== Neurospora crassa NCU07866, Pre-mRNA-splicing factor ==

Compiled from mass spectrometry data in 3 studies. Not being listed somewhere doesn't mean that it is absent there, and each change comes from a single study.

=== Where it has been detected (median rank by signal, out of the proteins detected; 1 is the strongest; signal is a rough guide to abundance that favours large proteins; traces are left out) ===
conidia: rank 780 of 3600 (1 study)
mycelium: rank 910 of 3600 (1 study)
cultured cells: rank 1200 of 3200 (2 studies)